**Multiphosphoryl transfer protein 2 (ptsA) in Escherichia coli**

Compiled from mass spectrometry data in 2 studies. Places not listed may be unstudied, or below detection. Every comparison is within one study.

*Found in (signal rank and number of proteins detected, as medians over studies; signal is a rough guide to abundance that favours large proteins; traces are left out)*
• cultured cells [no. 1500 of 2600 (1 study)]

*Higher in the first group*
• human serum vs RPMI medium, 2 h — Escherichia coli clinical strain B36 cells — 3.4x (n=6)
• human serum vs RPMI medium, 2 h — Escherichia coli clinical strain MS14384 cells — 1.8x (n=6)